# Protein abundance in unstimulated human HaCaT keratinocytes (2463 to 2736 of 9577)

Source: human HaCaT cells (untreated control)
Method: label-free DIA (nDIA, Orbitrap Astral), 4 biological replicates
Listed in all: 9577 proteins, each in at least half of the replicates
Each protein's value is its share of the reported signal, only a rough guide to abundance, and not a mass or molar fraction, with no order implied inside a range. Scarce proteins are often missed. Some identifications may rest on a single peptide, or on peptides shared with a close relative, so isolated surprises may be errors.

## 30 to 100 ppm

ABHD12
ABHD14B
ABLIM1
ABRAXAS2
ACSL4
ACYP1
ADI1
ADISSP
AHCTF1
AMPD2
AP3S1
ARFGEF1
ARHGAP18
ARHGEF1
ARL6IP4
ARMC10
ATP2B1
ATP2B3
ATP6AP1
ATP6V1B1
ATP6V1C1
ATP6V1G1
AUP1
AURKAIP1
BCS1L
BRD4
BRK1
BUD31
C11orf54
C11orf98
CAMK2G
CD276
CDC23
CDK11B
CDK16
CEP43
CFDP1
CHAMP1
CHCHD1
CHCHD2
CHD1L
CHMP5
CHMP6
CLPP
CMAS
COG6
CPT2
CTR9
CYP1B1
CZIB
DDAH2
DDX41
DDX56
DHRS4
DHX30
DIDO1
DTX3L
EARS2
EBP
EIF4EBP1
EML2
EML6
ERGIC3
ESRRB
EXOC2
EXOC8
EXOSC10
EXOSC6
FAM50A
FAR1
FHL2
FMR1
FNTA
FNTB
FOXRED1
GEMIN4
GEMIN5
GIGYF2
GOPC
GPKOW
GPNMB
GPX2
GPX8
GRWD1
GTF3C4
GYG1
HAT1
HCCS
HK2
HNRNPLL
HPCAL1
IDH3G
IFIT5
IKBIP
INF2
INTS11
IRAK4
IST1
ITPR3
KIAA1217
KIF1C
KIFC1
KLC4
KPNA1
KPNA4
KPNA6
KRAS
KYAT3
LANCL2
LIG1
LPCAT3
LRPAP1
LRRC8A
LSM12
LSM14A
LSM7
LYAR
MACF1
MAD2L1
MAN2A1
MAN2C1
MAP7D1
METTL13
MFF
MGAT2
MMS19
MMTAG2
MPI
MRPL13
MRPL33
MRPL48
MRPS25
MRPS6
MTX1
NAA25
NACC1
NADK2
NCBP2
NCEH1
NCOA5
NDUFB2
NECAP2
NIF3L1
NME3
NOB1
NOC3L
NOC4L
NOP16
NUBP2
NUCB2
NUDCD2
NUDT1
NUDT16
NUP188
NUP210
NUP54
OCLN
OSBPL9
PAAF1
PARP4
PARVA
PCID2
PCYT2
PDPR
PFKFB4
PIGK
PIGS
PIGT
PLEKHF2
PNPLA8
POLR2G
POMP
POP1
PPFIBP1
PPIC
PPIG
PPIL4
PPM1F
PPP1R18
PPP6R3
PRCP
PRKACA
PRKRA
PRSS8
PTDSS1
PTK2
PURA
PXN
PYCR2
QTRT1
RAB34
RAB3GAP1
RABEPK
RACGAP1
RAP2A
RAVER1
RBBP5
RBM22
RBM27
RDH13
RIN1
RNASEH2A
RNF20
RNF40
ROCK2
RPAP3
RRAS
RRP1B
SAMD9
SCPEP1
SCYL2
SEC24D
SEH1L
SF3B5
SH3GLB1
SHTN1
SKIC2
SLC44A2
SLC67A1
SMAD3
SMARCC2
SMS
SNF8
SNX17
SORBS3
SP100
SPC24
SPIN1
SPOUT1
SPRR1A
SSH3
STAG2
SUN1
SURF1
TAP1
TAP2
TATDN1
TBC1D15
TBL2
TFCP2
TIGAR
TIMM8B
TK1
TM9SF1
TNS1
TOE1
TOR1A
TPD52L1
TRIM22
TRIP12
TRMT61A
TSG101
TUBGCP2
TYMP
UBAC1
UBE2D3
UBE2R2
UBE2T
UBLCP1
UBXN4
UFC1
UQCRFS1
UTP20
VPS16
VPS18
VPS28
WASHC3
WDR36
WDR74
YAP1
YLPM1
ZCCHC3
ZCCHC8
ZPR1